== Bordetella pertussis Lipoprotein (BP2072) [Q7VWW5] ==

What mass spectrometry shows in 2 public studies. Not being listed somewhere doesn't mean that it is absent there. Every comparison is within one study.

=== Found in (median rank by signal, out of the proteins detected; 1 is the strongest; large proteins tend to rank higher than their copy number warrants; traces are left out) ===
- cultured cells | no. 180 of 1700 (2 studies, 160 to 200)

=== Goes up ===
- Bordetella pertussis Tohama I cultured in Steiner-Scholte medium; iron-depleted vs iron-replete medium, wild type: 2.5x (n=4)
- Bordetella pertussis Tohama I cultured in Steiner-Scholte medium; iron-depleted vs iron-replete medium, hfq mutant: 1.6x (n=4)

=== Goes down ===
- Bordetella pertussis Tohama I cultured in Steiner-Scholte medium; hfq deletion vs wild type, both in iron-depleted medium: 1.7x (n=4)